gce (Germ cell-expressed bHLH-PAS, isoform C), Drosophila melanogaster

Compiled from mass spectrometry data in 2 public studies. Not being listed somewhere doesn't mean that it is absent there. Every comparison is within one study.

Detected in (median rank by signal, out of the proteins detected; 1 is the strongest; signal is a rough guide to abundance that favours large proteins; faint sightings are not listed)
- prepupa	no. 4400 of 6900 (1 study)

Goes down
- P. entomophila infection (6 h) vs uninfected, in dissected guts of adult male Drosophila melanogaster: 19× (n=5)
- P. entomophila infection (16 h) vs uninfected, in dissected guts of adult male Drosophila melanogaster: 19× (n=5)
- P. entomophila infection (16 h) vs uninfected, in dissected guts of adult female Drosophila melanogaster: 18× (n=5)